## SOWAHC, Ankyrin repeat domain-containing protein SOWAHC in Homo sapiens

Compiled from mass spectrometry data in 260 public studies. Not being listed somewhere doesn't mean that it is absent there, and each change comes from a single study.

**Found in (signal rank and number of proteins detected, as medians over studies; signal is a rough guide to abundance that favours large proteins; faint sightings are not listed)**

• K029A cells — no. 1000 of 6600 (1 study)
• bronchial epithelial cells — no. 1300 of 5500 (1 study)
• bronchial epithelial cells (Homo sapiens with Severe acute respiratory syndrome-related coronavirus) — no. 1300 of 5400 (1 study)
• bronchial epithelial cells (Homo sapiens with Severe acute respiratory syndrome coronavirus 2) — no. 1400 of 5400 (1 study)
• urothelial cells — no. 1800 of 7500 (1 study)
• urothelial cells (Homo sapiens with BK polyomavirus) — no. 1800 of 7500 (1 study)
• mammary xenograft tumor (Homo sapiens with Mus musculus) — no. 2100 of 8100 (1 study)
• soleus muscle — no. 1900 of 5800 (1 study)
• epidermis of skin equivalent — no. 1600 of 3700 (1 study)
• primary hepatocytes — no. 1900 of 5400 (2 studies, 1100 to 2700)
• HFFF-TERT fibroblasts (Homo sapiens with human cytomegalovirus) — no. 2100 of 5800 (1 study)
• RKO cells — no. 2400 of 7100 (4 studies, 1600 to 3100)
• limbal epithelial stem cells — no. 1900 of 4100 (1 study)
• EBC-1 cells — no. 2400 of 7100 (1 study)
• SK-OV-3 cells — no. 1900 of 3900 (1 study)
• Hep3B2.1-7 cells — no. 2500 of 6600 (1 study)
• BJ-5ta cells — no. 2500 of 6400 (1 study)
• esophagus — no. 2100 of 4700 (2 studies, 2000 to 2200)
• PC-3 cells — no. 2700 of 7600 (3 studies, 2100 to 5300)
• HPAC cells — no. 2400 of 6100 (1 study)
• MCF10A cells — no. 2700 of 7400 (3 studies, 2500 to 4100)
• colon goblet cells — no. 2700 of 6800 (1 study)
• monocyte-derived macrophages — no. 2200 of 4700 (2 studies, 1700 to 2800)
• NCI-H1975 cells — no. 3000 of 7900 (1 study)
• IMR-90 cells — no. 3100 of 8500 (1 study)
• colon organoids — no. 2900 of 7500 (1 study)
• HaCaT cells — no. 3100 of 8400 (3 studies, 2000 to 4900)
• SK-MEL-28 cells — no. 3600 of 11000 (1 study)
• HBEC3-KT cells — no. 2300 of 4600 (1 study)
• LM2 cells — no. 3000 of 7400 (1 study)
• MFM223 and MDA-MB-231 cells — no. 2900 of 6900 (1 study)
• A431 cells — no. 3100 of 8000 (2 studies, 2800 to 3400)
• iPSC-derived cortical neurons — no. 2600 of 5500 (2 studies, 2300 to 3000)
• PANC-1 cells — no. 3200 of 7800 (3 studies, 3100 to 4100)
• colorectal tumor — no. 3600 of 10000 (1 study)
• MDA-MB-468 cells — no. 3400 of 8800 (2 studies, 2700 to 4000)
• organotypic epidermis — no. 3000 of 6700 (1 study)
• GP2d cells — no. 3000 of 6700 (1 study)
• fibroblasts (Homo sapiens with Murine respirovirus) — no. 3100 of 7300 (1 study)
• HaCaT cells (Homo sapiens with Human alphaherpesvirus 1) — no. 3000 of 6600 (1 study)
• BLM cells — no. 3200 of 7700 (1 study)
• NCI-H1568 cells — no. 3100 of 7200 (1 study)
• liver spheroids — no. 2900 of 5900 (1 study)
• stratum corneum — no. 2200 of 3500 (1 study)
• 1321N1 cells — no. 3900 of 11000 (1 study)
• fibroblasts — no. 3200 of 7300 (1 study)
• skin — no. 2500 of 4400 (2 studies, 2100 to 2900)
• hepatocytes — no. 2600 of 4800 (4 studies, 2100 to 2800)
• BT-20 cells — no. 3400 of 8100 (1 study)
• A431/CCKBR cells — no. 2200 of 3500 (1 study)
• JHOC-5 cells — no. 3200 of 6900 (2 studies, 3100 to 3200)
• NCI-H292 cells — no. 3000 of 6000 (1 study)
• A1847 cells — no. 2500 of 4400 (1 study)
• HepG2 cells — no. 3300 of 7200 (15 studies, middle half 2400 to 3600)
• trophoblast stem cells — no. 2500 of 4400 (1 study)
• GAMG cells — no. 3300 of 7400 (1 study)
• HFFF2 cells — no. 3200 of 6700 (1 study)
• CaOV3 cells — no. 2800 of 5000 (1 study)
• LM3 cells — no. 2800 of 5300 (1 study)
• BeWo b30 cells — no. 2500 of 4000 (1 study)
• VL-17A cells — no. 3100 of 6100 (1 study)
• cholangiocytes — no. 3400 of 7500 (1 study)
• 2-cell embryo — no. 3100 of 6100 (1 study)
• LGG275 astrocytoma cells — no. 2900 of 5300 (1 study)
• LPS141 cells — no. 3600 of 8200 (1 study)
• mesangial cells — no. 3300 of 6800 (1 study)
• patient-derived tumoroids — no. 3300 of 6600 (1 study)
• SNU-423 cells — no. 3300 of 6600 (1 study)
• OVCAR-8 cells — no. 3300 of 6300 (2 studies, 3000 to 3500)
• HT-29 cells — no. 4000 of 9100 (3 studies, 3200 to 4200)
• colon cancer cells — no. 3300 of 6100 (1 study)
• SCaBER cells — no. 3100 of 5400 (1 study)
• urothelial tumoroids — no. 2600 of 3800 (1 study)
• SCC13 cells — no. 2800 of 4400 (1 study)
• iPSC-derived astrocytes (Homo sapiens with JC polyomavirus) — no. 3700 of 7600 (1 study)
• U-87 MG cells — no. 3700 of 7400 (1 study)
• breast tumor — no. 3500 of 6700 (1 study)
• Huh7 cells — no. 4100 of 9000 (4 studies, 4100 to 4400)
• granulosa cells — no. 3300 of 5700 (1 study)
• OE33 cells — no. 3200 of 5500 (1 study)
• SK-MEL-147 cells — no. 4000 of 8000 (1 study)
• mesenchymal stem cells — no. 3500 of 6300 (1 study)
• transplanted colon organoids — no. 3100 of 4700 (1 study)
• LS1034 cells — no. 4000 of 7900 (1 study)
• liver — no. 3300 of 5400 (8 studies, middle half 3000 to 3700)
• metastatic pancreatic ductal adenocarcinoma tumor — no. 3800 of 7000 (1 study)
• SKOV3-IP1 cells — no. 3600 of 6300 (1 study)
• liver metastasis — no. 3800 of 7000 (1 study)
• lung — no. 4500 of 9800 (2 studies, 3600 to 5300)
• OECM-1 cells — no. 3700 of 6700 (1 study)
• Caco-2 cells — no. 3800 of 6800 (3 studies, 2600 to 4400)
• SW480 cells — no. 4100 of 7900 (5 studies, 3600 to 5500)
• MDA-MB-231 cells — no. 3800 of 6800 (8 studies, middle half 3500 to 4900)
• OV81.2 cells — no. 3900 of 7200 (1 study)
• articular chondrocytes — no. 3900 of 7200 (1 study)
• HFFF2 cells (Homo sapiens with Human betaherpesvirus 5) — no. 3800 of 6800 (1 study)
• cortical organoids — no. 3400 of 5400 (2 studies, 2800 to 4100)
• skin organoid epidermis — no. 3900 of 7100 (1 study)
• KM12L4a cells — no. 3500 of 5600 (1 study)
• N/TERT keratinocytes — no. 3200 of 4700 (1 study)
• cultured breast cell line — no. 3900 of 6900 (1 study)
• U2OS cells — no. 4100 of 7500 (8 studies, middle half 3800 to 4400)
• iPSC-derived retinal pigment epithelium — no. 4100 of 7600 (1 study)
• SNU-C5 cells (Homo sapiens with Escherichia coli) — no. 4600 of 9100 (1 study)
• glioma stem cells — no. 4400 of 8500 (2 studies, 4200 to 4600)
• T47D cells — no. 4000 of 6900 (1 study)
• intestinal organoid monolayers (Homo sapiens with microbial community) — no. 3800 of 6300 (1 study)
• A549 cells (Homo sapiens with Influenza A virus) — no. 4500 of 8800 (2 studies, 3600 to 5500)
• HEK293 cells — no. 4300 of 7900 (12 studies, middle half 3800 to 4800)
• Calu-3 cells (Homo sapiens with Severe acute respiratory syndrome coronavirus 2) — no. 4200 of 7400 (3 studies, 2700 to 4400)
• renal proximal tubular epithelial cells (Homo sapiens with BK polyomavirus) — no. 4200 of 7500 (1 study)
• kidney tubulointerstitium — no. 4000 of 6800 (1 study)
• renal proximal tubular epithelial cells — no. 4200 of 7500 (1 study)
• iPSC-derived cardiomyocytes — no. 4500 of 8600 (2 studies, 2500 to 6500)
• SUM159PT cells — no. 4100 of 7200 (1 study)
• sperm — no. 3500 of 5000 (1 study)
• A2780 cells — no. 4200 of 7600 (2 studies, 3400 to 5100)
• microglia — no. 4200 of 7200 (1 study)
• synovial membrane — no. 4100 of 7000 (1 study)
• colorectal cancer organoids — no. 3900 of 6300 (2 studies, 3800 to 4100)
• MD55A3 cells — no. 4300 of 7700 (1 study)
• SNU-C5 cells — no. 4400 of 8000 (1 study)
• HT-1080 cells — no. 4600 of 8500 (2 studies, 4200 to 5000)
• pancreatic cancer cells — no. 3900 of 6300 (1 study)
• kidney cortex — no. 3900 of 6200 (1 study)
• cancer cell lines — no. 4200 of 6900 (2 studies, 3700 to 4600)
• PSN1 cells — no. 4800 of 8900 (1 study)
• foreskin fibroblasts — no. 4300 of 7200 (1 study)
• SK-MEL-2 cells — no. 4100 of 6600 (1 study)
• embryonic stem cells — no. 4500 of 8000 (2 studies, 4300 to 4700)
• kidney — no. 4000 of 6400 (1 study)
• medulloblastoma — no. 4300 of 7200 (1 study)
• MCF7 cells — no. 4500 of 7800 (5 studies, 4300 to 6000)
• Huh7 cells (Homo sapiens with Severe acute respiratory syndrome coronavirus 2) — no. 4400 of 7600 (1 study)
• lentoid bodies — no. 4800 of 8700 (1 study)
• Calu-3 cells — no. 4400 of 7400 (2 studies)
• T24 cells — no. 4500 of 7700 (2 studies, 3800 to 5200)
• Caco-2 cells (Homo sapiens with Severe acute respiratory syndrome coronavirus 2) — no. 4400 of 7400 (1 study)
• LS180 cells — no. 5400 of 11000 (1 study)
• hESC-derived organoids — no. 4400 of 7200 (1 study)
• D283 Med cells — no. 5100 of 9600 (1 study)
• A549 cells — no. 4700 of 8100 (6 studies, 3900 to 6200)
• telencephalic organoids — no. 4000 of 5900 (1 study)
• dermal fibroblasts — no. 4400 of 7100 (2 studies, 3100 to 5700)
• SW1990 cells — no. 4400 of 7000 (1 study)
• placenta barrier model — no. 4400 of 7200 (1 study)
• induced pluripotent stem cells — no. 4700 of 8000 (4 studies, 3900 to 6700)
• HFFF-TERT fibroblasts (Homo sapiens with Human betaherpesvirus 5) — no. 4600 of 7800 (1 study)
• HCT116 cells — no. 4400 of 7100 (8 studies, middle half 4000 to 4900)
• 293T cells — no. 4600 of 7600 (1 study)
• NCI-H2030 cells — no. 4200 of 6200 (1 study)
• luminal progenitor cells — no. 4100 of 5800 (1 study)
• head and neck squamous cell carcinoma tumor — no. 5100 of 9200 (1 study)
• SW1463 cells — no. 4900 of 8600 (1 study)
• 293T cells (Homo sapiens with Severe acute respiratory syndrome coronavirus 2) — no. 4600 of 7600 (1 study)
• BT-549 cells — no. 4500 of 7000 (1 study)
• differentiated neural progenitor cells — no. 4100 of 5900 (1 study)
• HUVEC-CS cells — no. 4100 of 5900 (1 study)
• induced neurons — no. 4800 of 8000 (2 studies, 3900 to 5700)
• cervical squamous cell carcinoma cells — no. 4400 of 6300 (1 study)
• pericytes (Homo sapiens with Severe acute respiratory syndrome coronavirus 2) — no. 4500 of 6500 (1 study)
• trophectoderm-like cells — no. 5200 of 8600 (1 study)
• jejunal enteroids — no. 4600 of 6700 (1 study)
• BT-474 cells — no. 5000 of 8000 (2 studies, 3900 to 6100)
• Merkel cell carcinoma xenograft tumor (Homo sapiens with Mus musculus) — no. 5800 of 11000 (1 study)
• pericytes (Homo sapiens with Human immunodeficiency virus 1 with Severe acute respiratory syndrome coronavirus 2) — no. 4500 of 6500 (1 study)
• cultured cancer cells — no. 5200 of 8300 (1 study)
• MM.1S cells — no. 5300 of 8300 (1 study)
• iPSC-derived neural cells — no. 5300 of 8300 (1 study)
• ARPE-19 cells — no. 5300 of 8300 (1 study)
• glioblastoma cells — no. 5400 of 8700 (2 studies, 4800 to 6100)
• HMC3 cells — no. 5300 of 8200 (1 study)
• embryoid bodies — no. 5000 of 7200 (1 study)
• Flp-In T-REx 293 cells — no. 5300 of 8300 (1 study)
• MEL202 R625G-DEG cells — no. 5200 of 7900 (1 study)
• KYSE-270 cells — no. 5400 of 8300 (1 study)
• SW620 cells — no. 5300 of 7900 (1 study)
• DLD-1 cells — no. 5700 of 8900 (3 studies, 4400 to 6100)
• kidney tubular epithelial cells — no. 5900 of 9200 (1 study)
• TT cells — no. 5500 of 8100 (1 study)
• SH-SY5Y cells — no. 6000 of 8900 (4 studies, 3200 to 6100)
• T-REx-293 cells — no. 6100 of 8900 (1 study)
• iPSC-derived dopaminergic neurons — no. 6100 of 8800 (1 study)

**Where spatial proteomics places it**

• cytosol — NCI-H727 cells, HEK293 cells, SGBS adipocytes, SGBS preadipocytes
• cytosol, including cytoskeleton — HCC827 cells

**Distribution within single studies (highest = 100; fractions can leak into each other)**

• thyroid cancer cells 100, esophagus cancer cell lines 79, stomach cancer cell lines 71, kidney cancer cell lines 68, down to haematopoietic and lymphoid cancer cell lines 16
• HCC1937 cells 100, HCC1954 cells 93, HCC1569 cells 84, HCC70 cells 75, down to MCF7 cells 56
• SUM185PE cells 100, HCC1599 cells 88, MDA-MB-468 cells 78, HCC1937 cells 70, down to HCC2157 cells 52
• hepatocytes 100, hepatic stellate cells 18, liver sinusoidal endothelial cells 4
• RKO cells 100, HT-29 cells 70, induced pluripotent stem cells 45
• CAL-33 cells 100, SK-N-AS cells 32, Jurkat cells 13, HEK293T cells 12
• U2OS cells 100, HCT116 cells 48, RPE1 cells 40, HEK293T cells 14
• HepG2 cells 100, HuH-1 cells 89, Hep3B cells 80, SNU-182 cells 73, down to PH5CH hepatocytes 38
• A431 cells 100, NCI-H1975 cells 91, SK-MEL-2 cells 82, BLM cells 73, down to MCF7 cells 36
• HPAC cells 100, PANC-1 cells 58, SW1990 cells 26, AsPC-1 cells 21, down to Panc 10.05 cells 8
• HepG2 cells 100, HuH-1 cells 90, Hep3B cells 80, SNU-182 cells 73, down to PH5CH-LTm cells 26

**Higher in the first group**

• NS1 G184R vs NS1 G184 virus (dsRNA-binding mutant, F103/M106 background), in human A549 cells: quantified only in dsRBD mutant FM G184R (n=6)
• TGS1 knockdown vs control shRNA, in human acute myeloid leukaemia cells: 1.8-fold (n=3)
• osteogenic induction for 14 days vs growth medium (day 0), mock control cells, in human ASC/TERT1 adipose-derived mesenchymal stem cells carrying an empty vector: 3-fold (n=3)
• cortical organoids (IDMA medium) vs undifferentiated iPSCs, in 10-week cortical organoids differentiated from human induced pluripotent stem cells vs human induced pluripotent stem cells (UCLiOO017-A-1 line): 1.8-fold (n=3)
• rosiglitazone vs solvent control, in adipocytes differentiated in culture from stromal vascular fraction cells of human subcutaneous adipose tissue: 1.8-fold (n=7)
• embryoid body differentiation vs undifferentiated stem cells, in embryoid bodies differentiated from human HS980 embryonic stem cells vs human HS980 embryonic stem cells: 1.3-fold (n=3)
• Ngn2-induced neurons (18 days) vs hiPSCs, in human hiPSC-derived Ngn2-induced neurons vs human hiPSCs: 4.5-fold (n=2)
• FAM134C-GFP rescue vs double knockout without rescue, in human H9 embryonic stem cell-derived induced neurons at day 12 of differentiation: 1.4-fold (n=3)
• day 60 vs day 5 of maturation, wild type, in human iPSC-derived cardiomyocytes: 5.4-fold (n=3)
• day 60 vs day 5 of maturation, cTnC D65A mutant, in human iPSC-derived cardiomyocytes: 16-fold (n=3)
• passage 0 vs day 17 of differentiation, in human induced pluripotent stem cells differentiated into keratinocytes in culture: 2.1-fold (n=5)
• day 3 of neuronal differentiation vs undifferentiated iPSCs, in human KOLF2.1J iPSCs differentiated into neurons in culture: 1.8-fold (n=5)
• day 4 of differentiation vs day 0 iPSCs, in human Ff-I01 iPSCs differentiated into hepatocyte-like cells in 2D culture: 1.8-fold (n=2)
• day 11 of differentiation vs day 0 iPSCs, in human Ff-I01 iPSCs differentiated into hepatocyte-like cells in 2D culture: 1.5-fold (n=3)
• day 13 of differentiation vs day 0 iPSCs, in human Ff-I01 iPSCs differentiated into hepatocyte-like cells in 2D culture: 2.2-fold (n=3)
• day 21 of differentiation vs day 0 iPSCs, in human Ff-I01 iPSCs differentiated into hepatocyte-like cells in 2D culture: 2.3-fold (n=3)
• TGF-β1 vs untreated, in human LX-2 hepatic stellate cell line lysates: 1.6-fold (n=6)
• long-term estrogen-deprived (LTED) cells in their own estrogen-free medium vs parental cells in normal medium, in human MCF7 breast cancer cells: quantified only in LTED (n=3)
• long-term estrogen deprivation vs parental regular medium, in human MCF7 breast cancer cells: 8.8-fold (n=3)
• day 59 duct-like organoids vs day 13 pancreatic progenitors, in pancreatic cells differentiated in vitro from human embryonic stem cell line HUES8: 1.4-fold (n=3)
• differentiated vs undifferentiated, wild type, in human SH-SY5Y neuroblastoma cells: 1.8-fold (n=3)

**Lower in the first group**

• 14 days of differentiation (PBS) vs undifferentiated, in human neural stem cells differentiated in culture for 14 days vs human neural stem cells in culture: 2.1-fold (n=3)
• Barrett's esophagus vs normal esophagus, in esophageal biopsies from humans: 2.5-fold (n=5)
• day 14 of neuronal differentiation vs undifferentiated iPSCs, in human KOLF2.1J iPSCs differentiated into neurons in culture: 1.6-fold (n=5)
• day 21 of neuronal differentiation vs undifferentiated iPSCs, in human KOLF2.1J iPSCs differentiated into neurons in culture: 1.6-fold (n=5)
• chronic BRAF-inhibitor resistant vs parental, both DMSO-treated, in human K029A melanoma cells: 6.3-fold (n=3)
• lymphocyte-rich hepatocellular carcinoma vs adjacent normal tissue, in formalin-fixed paraffin-embedded liver tissue from patients with hepatocellular carcinoma: 6.4-fold (n=13)
• palbociclib (7 days) vs DMSO, in serum-containing medium, in human MDA-MB-231 breast cancer cells: 1.5-fold (n=2)
• dexamethasone plus spironolactone 10 µM vs solvent control, in human MM1.S multiple myeloma cells: 1.9-fold (n=4)
• SW620 vs SW480 cells, in human SW620 colorectal adenocarcinoma cells vs human SW480 colorectal adenocarcinoma cells: 1.4-fold (n=3)

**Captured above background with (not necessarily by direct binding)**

• wild-type KRAS PhastID pull-down vs no-bait control, in PhastID proximity-labeling streptavidin pull-downs from human A549 cells: 28-fold (n=3)
• KRAS G12C PhastID pull-down vs no-bait control, in PhastID proximity-labeling streptavidin pull-downs from human A549 cells: 37-fold (n=3)
• KRAS G12D PhastID pull-down vs no-bait control, in PhastID proximity-labeling streptavidin pull-downs from human A549 cells: 24-fold (n=3)
• KRAS G12V PhastID pull-down vs no-bait control, in PhastID proximity-labeling streptavidin pull-downs from human A549 cells: 3.8-fold (n=3)
• APEX2-ULK1 vs APEX2 alone, both with non-targeting siRNA, in APEX2 proximity-labelling streptavidin pull-downs from human HEK293 Flp-In T-REx cells: quantified only in APEX2-ULK1, control siRNA (n=3)
• FLAG-STREP-Elongin-C/MYC-Elongin-B pull-down vs FLAG-STREP empty vector pull-down, in anti-FLAG/STREP affinity purifications from human HEK293T cells: quantified only in Elongin-C bait (n=3)

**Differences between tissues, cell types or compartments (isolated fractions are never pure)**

• hepatic stellate cells vs hepatocytes, in Homo sapiens: 4.4-fold lower (n=3)
• HepG2 cells vs PH5CH hepatocytes, in Homo sapiens: 2.6-fold higher (n=3)
• HT-29 cells vs iPSCs, in Homo sapiens: 1.6-fold higher (n=3)
• KURAMOCHI vs CAOV3 cells, in Homo sapiens: 6.1-fold lower (n=6)
• CD44-negative GLAST-negative oligodendrocyte-like cells vs CD44-positive GLAST-positive astrocyte-like cells, in sorted cells of the IDH1-mutant astrocytoma-derived line LGG275 after growth factor withdrawal: 2-fold lower (n=3)
• liver sinusoidal endothelial cells vs hepatocytes, in Homo sapiens: 13-fold lower (n=3)
• RKO cells vs iPSCs, in Homo sapiens: 2.2-fold higher (n=3)

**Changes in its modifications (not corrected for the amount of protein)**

• S126 phosphorylation (Q53LP3): 10% serum (10 min) vs untreated, in human ML-1 cells: 3.4-fold higher (n=4)
• S213 phosphorylation (Q53LP3): 10% serum (10 min) vs untreated, in human cardiac myocytes (HCM) in culture: 2-fold lower (n=4)
• S213 phosphorylation (Q53LP3): 10% serum (10 min) vs untreated, in human HaCaT cells: 3.3-fold lower (n=4)
• S213 phosphorylation (Q53LP3): Salmonella infection (30 min) vs uninfected, in human HCT116 cells: 2.1-fold lower (n=3)
• S213 phosphorylation (Q53LP3): Salmonella infection for 2 h vs 30 min, in human HCT116 cells: 1.6-fold higher (n=3)
• S213 phosphorylation (Q53LP3): 14H SGK inhibitor vs DMSO, both with IGF1, in human HEK293 cells: 2.3-fold lower (n=3)
• S213 phosphorylation (Q53LP3): 10% serum (10 min) vs untreated, in human ML-1 cells: 1.9-fold lower (n=4)
• S213 phosphorylation (Q53LP3): differentiated adipocytes (solvent) vs preadipocytes, in differentiated human SGBS adipocytes at day 12 vs human SGBS preadipocytes: 3.4-fold higher (n=4)
• S213 phosphorylation (Q53LP3): 1Ins analog (10 nM, 15 min) vs unstimulated, in human SH-SY5Y neuroblastoma cells, serum-starved for 4 h: 1.6-fold lower (n=6)
• S213 phosphorylation (Q53LP3): SCF (8 min) vs untreated, in human skin-derived mast cells cultured from skin: 5.3-fold lower (n=3)
• S213 phosphorylation (Q53LP3): SCF (8 min) vs untreated, in human skin-derived mast cells cultured from foreskin tissue: 5.3-fold lower (n=3)
• S226 phosphorylation (Q53LP3): 10% serum (10 min) vs untreated, in human cardiac myocytes (HCM) in culture: 2.2-fold lower (n=4)
• S226 phosphorylation (Q53LP3): USP7 inhibitor (2 h) vs untreated, in human retinal pigment epithelial cells: 2-fold lower (n=3)
• S226 phosphorylation (Q53LP3): USP7 inhibitor (4 h) vs untreated, in human retinal pigment epithelial cells: 2.3-fold lower (n=2)
• S226 phosphorylation (Q53LP3): okadaic acid vs untreated, in human retinal pigment epithelial cells: 1.4-fold lower (n=3)
• S513 phosphorylation (Q53LP3): 10% serum (10 min) vs untreated, in human cardiac myocytes (HCM) in culture: 2-fold higher (n=4)
• S513 phosphorylation (Q53LP3): EGF 5 nM (10 min) vs unstimulated in LTED cells, in human MCF7 breast cancer cells: 6.2-fold higher (n=3)
• S513 phosphorylation (Q53LP3): trametinib (1 µM, 2 h) vs DMSO, in human WM239a melanoma cells stably expressing BRAF V600E: 3.4-fold lower (n=4)
• T479 phosphorylation (Q53LP3): 10% serum (10 min) vs untreated, in human cardiac myocytes (HCM) in culture: 1.9-fold higher (n=4)
• T479 phosphorylation (Q53LP3): 10% serum (10 min) vs untreated, in human DLD-1 cells: 2.8-fold higher (n=4)
• T479 phosphorylation (Q53LP3): 10% serum (10 min) vs untreated, in human ML-1 cells: 3.9-fold higher (n=4)